## Rattus norvegicus Rhoc Ras homolog family member C

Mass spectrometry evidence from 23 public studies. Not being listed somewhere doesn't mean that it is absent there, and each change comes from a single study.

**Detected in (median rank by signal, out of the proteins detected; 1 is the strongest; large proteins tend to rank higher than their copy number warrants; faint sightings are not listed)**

  bone marrow mesenchymal stromal cells; no. 240 of 7300 (1 study)
  oligodendrocyte precursor cells; no. 330 of 3400 (1 study)
  astrocytes; no. 420 of 3700 (1 study)
  cerebral cortex; no. 720 of 3900 (1 study)
  biotube graft; no. 760 of 1600 (1 study)
  lung; no. 1500 of 5100 (1 study)
  PC12 cells; no. 1400 of 3700 (2 studies, 1100 to 1600)
  kidney; no. 1600 of 5100 (3 studies, 740 to 4200)
  atrial cardiomyocytes; no. 1800 of 4400 (1 study)
  brain; no. 1500 of 3000 (2 studies, 1100 to 1900)
  right ventricle; no. 2300 of 5300 (1 study)
  primitive heart tube; no. 2800 of 7100 (1 study)
  liver; no. 2500 of 5900 (2 studies, 1900 to 3200)
  INS-1E cells; no. 3500 of 10000 (1 study)
  testis; no. 2600 of 5600 (1 study)
  heart primordium; no. 3100 of 7200 (1 study)
  R28 cells; no. 2500 of 4200 (1 study)
  right atrium; no. 3300 of 5700 (1 study)
  left ventricle; no. 3300 of 5400 (1 study)
  frontal cortex; no. 3400 of 4800 (1 study)
  left atrium; no. 3900 of 5600 (1 study)

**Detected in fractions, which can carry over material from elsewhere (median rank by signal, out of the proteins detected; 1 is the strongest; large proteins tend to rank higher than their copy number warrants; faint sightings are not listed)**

  brain, synaptic vesicles; no. 710 of 3200 (1 study)
  INS-1E cells, cytoplasm; no. 2000 of 6800 (1 study)

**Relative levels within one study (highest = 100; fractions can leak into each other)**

  kidney 100, lung 95, testis 47, skeletal muscle 29
  fractions of INS-1E cells: cytoplasm 100, whole 41, membranes 19, nucleus 7

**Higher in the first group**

  hippocampus of young (1.5-month-old) male rats | NHE6 knockout vs wild type | 1.3x (n=7)
  hippocampus of 8.5-month-old male rats | NHE6 knockout vs wild type | 1.4x (n=7)

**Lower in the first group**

  colonic epithelial cells isolated from male Wistar Munich rats | bile acid diet (1% w/w, 10 days) vs control diet | 1.8x (n=5)

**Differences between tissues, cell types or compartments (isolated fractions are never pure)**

  Rattus norvegicus brain | synaptic vesicle fraction vs synaptosome fraction | 2.5x lower (n=3)
  Rattus norvegicus | brain vs liver | quantified only in brain (n=3)
  Rattus norvegicus INS-1E cells | cytoplasm vs total lysate | 1.6x higher (n=3)
  Rattus norvegicus INS-1E cells | membrane fraction vs total lysate | 2.6x lower (n=3)
  Rattus norvegicus INS-1E cells | nucleus vs total lysate | 6x lower (n=3)
  Rattus norvegicus | kidney vs liver | quantified only in kidney (n=3)
  heart tissue of rats | right atrium vs right ventricle | 2.5x lower (n=3)
  Rattus norvegicus | leg muscle vs kidney | 3.1x lower (n=4)
  Rattus norvegicus | testis vs kidney | 2x lower (n=4)